LOC547838 Uncharacterized protein, Glycine max

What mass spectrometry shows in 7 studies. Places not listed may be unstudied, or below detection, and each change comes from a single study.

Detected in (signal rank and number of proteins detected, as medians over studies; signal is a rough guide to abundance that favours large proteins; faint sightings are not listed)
- root; rank 50 of 5500 (1 study)
- leaf; rank 280 of 1900 (3 studies, 190 to 2000)
- radicle; rank 820 of 3100 (1 study)
- seed; rank 1500 of 3500 (1 study)
- alternative protein food; rank 1900 of 4300 (1 study)